## EEF2 – Elongation factor 2 in Ovis aries [A0A6P3TM14]

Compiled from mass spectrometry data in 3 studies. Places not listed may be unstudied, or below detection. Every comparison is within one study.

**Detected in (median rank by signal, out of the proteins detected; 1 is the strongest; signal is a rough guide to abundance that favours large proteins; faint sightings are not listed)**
- lymphatic muscle cells — no. 22 of 770 (1 study)
- liver — no. 160 of 4800 (1 study)

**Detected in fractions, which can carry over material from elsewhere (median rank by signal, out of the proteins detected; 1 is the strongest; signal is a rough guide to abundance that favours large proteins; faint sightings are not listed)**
- amniotic epithelial cells, culture medium — no. 110 of 2400 (1 study)
- amniotic epithelial cells, microvesicle-depleted culture medium — no. 200 of 2100 (1 study)